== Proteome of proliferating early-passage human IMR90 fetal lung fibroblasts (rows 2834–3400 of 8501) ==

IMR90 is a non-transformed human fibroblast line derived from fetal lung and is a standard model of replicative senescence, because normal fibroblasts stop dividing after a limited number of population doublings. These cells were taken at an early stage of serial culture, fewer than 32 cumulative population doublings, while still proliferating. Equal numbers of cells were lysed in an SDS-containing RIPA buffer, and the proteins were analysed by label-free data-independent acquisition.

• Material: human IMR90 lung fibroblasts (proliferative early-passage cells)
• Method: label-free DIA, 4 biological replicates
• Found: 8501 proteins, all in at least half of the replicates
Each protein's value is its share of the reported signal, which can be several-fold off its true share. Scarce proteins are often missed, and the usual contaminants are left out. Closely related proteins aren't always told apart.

gene	share (ppm)
COX7B	34
RNASEH2A	34
DCTN6	34
CLN3	34
KDSR	34
MRPS16	33
EIF2B4	33
UBE3C	33
IL17RA	33
LPCAT4	33
ZNF638	33
TMTC3	33
EXOSC4	33
MYCBP	33
OPA1	33
NOB1	33
RPA3	33
SCAMP4	33
CDC40	33
COX20	33
RABGAP1	33
PYCR2	33
GOLGA1	33
MYO9B	33
TMBIM6	33
KYAT3	33
PPAN	33
PAAF1	33
AARS2	33
MRPS22	33
UBE2A	33
SPRYD7	33
DNAJC11	33
BCAR1	33
MCU	33
WDHD1	33
FRMD4A	33
DARS2	33
ANKRD17	33
LUC7L3	33
BUD31	33
KNSTRN	33
SMAP1	33
OGT	33
MRPS23	33
RGS10	33
SPECC1L	33
MAPKAPK3	33
RPL37	33
GATD1	33
HOOK3	33
NIF3L1	33
FIBP	33
NOL9	33
NOL7	33
ZCCHC24	33
B4DLN1	33
PRKD1	33
HMG20B	33
OSBPL3	33
TSSC4	32
GRK2	32
SHCBP1	32
HSPBP1	32
MTX1	32
NDUFB5	32
STARD3NL	32
PACS1	32
MGAT1	32
MTX2	32
UBA5	32
SORBS3	32
AGK	32
RABL6	32
SV2A	32
DNAJC1	32
ZC3H4	32
PCYOX1L	32
TRIP11	32
PLIN2	32
DHX37	32
ADI1	32
MYO18A	32
TBX3	32
TBC1D23	32
GLB1	32
ERBIN	32
GLUL	32
JAGN1	32
FOXJ3	32
PLPBP	32
XRCC1	32
HMGCL	32
CHRM2	32
LIMD1	32
FABP4	32
DHX29	32
CLPTM1L	32
SGPL1	32
UBE2E2	32
TEAD1	32
DBI	32
GALM	32
STAG1	32
LIG1	32
MRPL20	32
RCN2	32
TBCC	32
MON2	32
NUDT1	32
PPP4R3A	32
LMOD1	32
TENM3	32
DDX24	32
C3	32
SDHD	32
MMUT	32
TBRG4	32
CHMP4A	32
SMAP2	32
CEBPZ	32
RBM15	32
PDS5A	32
LARP4B	32
CZIB	32
DOCK10	32
PRIM1	32
KDM1A	32
MRPL17	32
GALK1	32
PUM3	31
PML	31
GALNT7	31
MIPEP	31
PAPOLA	31
PNISR	31
FRMD6	31
SQOR	31
PIN4	31
HECTD3	31
PLA2G4A	31
RAVER1	31
AVEN	31
RAB24	31
PFDN4	31
UPF2	31
RAB23	31
HOXA5	31
TRMT10C	31
ANKMY2	31
ANAPC7	31
YLPM1	31
CDS2	31
CD46	31
NME3	31
NUP88	31
SMTN	31
ERCC6L	31
RRP9	31
NUDT4	31
RNMT	31
GPRC5A	31
LRCH3	31
PACSIN3	31
GCLM	31
GK	31
WDR26	31
AMDHD2	31
SURF6	31
CASP3	31
LSM7	31
VRK1	31
NOTCH2	31
SRA1	31
GABPB1	31
NDUFB6	31
NDUFB9	31
AGAP3	31
FAS	31
STRN	31
OCRL	31
GGCT	31
CCND1	30
VCPIP1	30
PTDSS2	30
GGCX	30
QSOX2	30
CDK5RAP3	30
TIGAR	30
ARHGEF1	30
TOR1AIP2	30
NDUFB7	30
SMAD4	30
PGP	30
GRWD1	30
ATL1	30
HEATR3	30
GPKOW	30
STXBP5	30
MRPS33	30
RPE	30
WDR75	30
NDUFS8	30
MRPS7	30
CHPF2	30
SPDL1	30
MRPL48	30
STX5	30
CHERP	30
ALG8	30
SNX8	30
KIDINS220	30
TRPV2	30
IAH1	30
RRP7A	30
BMS1	30
SYT11	30
DNMBP	30
PTPRF	30
UBE2O	30
TAX1BP1	30
CFAP20	30
MICU1	30
RAB11FIP5	30
C8orf33	30
EMC2	30
SYNJ2	30
MT-CO3	30
NUP37	30
THUMPD3	30
RFC5	30
DR1	30
CDK11B	30
RPTOR	30
SERPINB9	30
SRGAP1	30
EXOC6B	30
NUDT3	30
CYB5A	30
CDH6	30
DDRGK1	30
VPS13C	30
EPG5	30
MRPL22	29
PRKACB	29
DLG1	29
MRPL14	29
NCDN	29
IWS1	29
EXOC7	29
CYRIB	29
TYMP	29
GRAMD1C	29
PPP2R3A	29
TTC27	29
KIAA2013	29
STK38	29
TRIM32	29
RFC3	29
SDAD1	29
DCBLD1	29
TGFBI	29
MRPL13	29
SOWAHC	29
CTSL	29
TMED1	29
WASHC4	29
HDAC7	29
ARFGEF2	29
LPCAT2	29
POLR1D	29
JPT1	29
ASAH1	29
SMAD2	29
GLRX5	29
CSTF2	29
HIKESHI	29
HOMER3	29
PANK4	29
SRC	29
DFFA	29
RBM34	29
TSPAN4	29
STK10	29
ASPSCR1	29
TRAPPC5	29
RUFY1	29
MT-CYB	29
CD2BP2	29
LTV1	29
PRPF38B	29
GGA1	29
AP1S1	29
CCZ1B/CCZ1	28
PLK1	28
PI4K2A	28
KIF7	28
PAK1IP1	28
PPP2R5C	28
NEU1	28
MEPCE	28
GLT8D1	28
GTF3C1	28
NOC4L	28
COL4A2	28
GAS6	28
CCNA2	28
MINPP1	28
GINS4	28
AUP1	28
HSPA14	28
FARP1	28
HERC2	28
VPS45	28
NDUFS6	28
SLC7A2	28
KLC2	28
XIAP	28
EVA1A	28
STARD13	28
HDGFL3	28
SMPD1	28
ALG3	28
SCO1	28
CIAO1	28
GPX1	28
EOGT	28
LEO1	28
TUBGCP2	28
PIGK	28
EXOSC8	28
DCBLD2	28
E9PSI1	28
PC	28
JAK1	28
IL6ST	28
SPNS1	28
MRPS26	28
MAN2B2	28
ABLIM3	28
TRIM3	28
DDHD2	28
RHOC	28
ATP8B1	28
SYNJ2BP	28
MDN1	28
FGF2	28
PPAT	28
FKBP15	28
RRP1B	28
KAT2A	28
EIF4E2	28
CLASP1	28
PEF1	27
TLE1	27
CLMP	27
TMEM200A	27
FGFR1	27
ARMCX2	27
LSM14A	27
GLYR1	27
ATP2B1	27
UGGT2	27
STK11IP	27
SEPTIN10	27
ELMO2	27
CARS2	27
THADA	27
CRAT	27
PPIG	27
CMIP	27
UBASH3B	27
TEAD3	27
CLCC1	27
BCR	27
SKIC2	27
NUFIP2	27
PDCL	27
ACTG1	27
SMARCE1	27
MED16	27
BCAP29	27
UBE3A	27
LARS2	27
EDC3	27
NR2F1	27
SYNE1	27
TOM1L2	27
YME1L1	27
FAR1	27
NELFCD	27
ERLEC1	27
PEX14	27
PBXIP1	27
CUL5	27
RSRC2	27
RMDN1	27
TMEM87B	27
MRPL43	27
SLC35E3	27
EXOSC7	27
STK17A	27
CPSF1	27
HS1BP3	27
EIF4G3	27
RIPK2	27
EXOC8	27
NAB2	27
HK2	27
SNAP29	27
MTPAP	27
H2BK1	27
ARPP19	27
DOHH	27
DPP4	27
WNT5A	27
DGKA	27
FTO	27
POLR2C	27
MFSD1	27
KRT8	27
CYFIP2	27
TRIM16	27
RWDD1	27
ABCC4	27
VAC14	27
EXOC5	27
ADNP	27
PTPN14	27
CHTF18	27
SNX4	27
APAF1	27
NCOA5	27
KNTC1	26
APPL1	26
IRF3	26
VIPAS39	26
SLC39A1	26
FKBP14	26
PARN	26
TFAM	26
USP11	26
PSMB8	26
IFT27	26
RAD21	26
NXF1	26
PRPF38A	26
TMEM185B	26
GCC1	26
CHD2	26
BECN1	26
hCG_1984214	26
GOLGA4	26
PLAU	26
MPG	26
DHX36	26
ALDH1L2	26
LIPA	26
TXN2	26
GNG5	26
SAP30BP	26
MED14	26
PNKP	26
FDFT1	26
CBL	26
APOBEC3B	26
TAPBP	26
CASP6	26
WDR76	26
MRPS24	26
SPRYD4	26
PAWR	26
STAU2	26
SLAIN2	26
KIFAP3	26
HSDL1	26
PRPSAP1	26
GAMT	26
TNC	26
GAK	26
TST	26
SHOC2	26
PIR	26
DHX16	26
DENND5A	26
TBC1D13	26
SLFN5	26
ANKRD52	26
MRPL18	26
PKN2	26
AVL9	26
AGTRAP	26
GINM1	26
TMEM205	26
PRKCI	26
NAA35	26
SELENBP1	26
DDX52	25
GTF2F1	25
HS2ST1	25
QTRT2	25
ATAD3B	25
B4GALT1	25
TMEM41B	25
ORC3	25
LPCAT1	25
HSD17B11	25
VPS8	25
WASHC2A	25
ORC6	25
EIPR1	25
EFL1	25
RPAP1	25
RANBP9	25
DDX56	25
EPS15	25
SPR	25
ACOT8	25
ATP7A	25
WASH3P/WASH2P	25
PHLDA2	25
ANO6	25
FMNL3	25
COMMD2	25
TRAPPC8	25
UTP6	25
UBQLN1	25
VPS16	25
CDK9	25
JMJD6	25
EP400	25
CLN5	25
LZIC	25
CENPQ	25
TLN2	25
MRPS6	25
NSMCE2	25
TTC38	25
PPP1R14B	25
CMAS	25
CDC123	25
MYEF2	25
LSM14B	25
MYO1E	25
SCLY	25
TNFRSF12A	25
MTR	25
NECAP1	25
TAOK3	25
IRF2BP2	25
CBS	25
ACOT1	25
SEH1L	25
PTGS1	25
CEP192	25
RHOT1	25
PNO1	25
NNMT	25
EIF2AK4	25
HAGH	25
TMEM126A	25
MPP1	25
TNFRSF10D	25
BCL10	25
VTI1B	25
TSPAN14	25
ELP1	25